== tmk (Thymidylate kinase) in Pseudomonas aeruginosa ==

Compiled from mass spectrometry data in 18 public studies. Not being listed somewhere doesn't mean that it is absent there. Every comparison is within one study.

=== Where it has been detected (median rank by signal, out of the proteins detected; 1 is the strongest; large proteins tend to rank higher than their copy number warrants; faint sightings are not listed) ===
- cultured cells (Pseudomonas aeruginosa with Pseudomonas phage phiKZ) [no. 1400 of 3300 (1 study)]
- cultured cells [no. 1300 of 2800 (15 studies, middle half 1100 to 1400)]
- cultured cells (Pseudomonas aeruginosa with Pseudomonas phage WCHPA-P1) [no. 1500 of 3400 (1 study)]

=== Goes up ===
- Pseudomonas aeruginosa UCBPP-PA14 cells in MOPS minimal medium | nutrient-replete growth vs 48 h nitrogen starvation | 2.5× (n=4)

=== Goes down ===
- Pseudomonas aeruginosa cultured in LB medium to early stationary phase | oxaborole-resistant mutant 5 vs wild type | 1.5× (n=4)
- Pseudomonas aeruginosa cultured in LB medium to early stationary phase | oxaborole-resistant mutant 10 vs wild type | 1.5× (n=4)
- Pseudomonas aeruginosa PA14 liquid cultures | 6 h vs 1 h of growth | 1.6× (n=4)

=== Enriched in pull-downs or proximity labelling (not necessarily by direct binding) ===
- probe-labelled, biotin-enriched proteins from Pseudomonas aeruginosa PAO1 cells | heme probe IW39 vs DMSO, cells grown in minimal medium | 2.6× (n=4)
- probe-labelled, biotin-enriched proteins from Pseudomonas aeruginosa PAO1 cells | heme probe IW28 vs DMSO | 2.3× (n=4)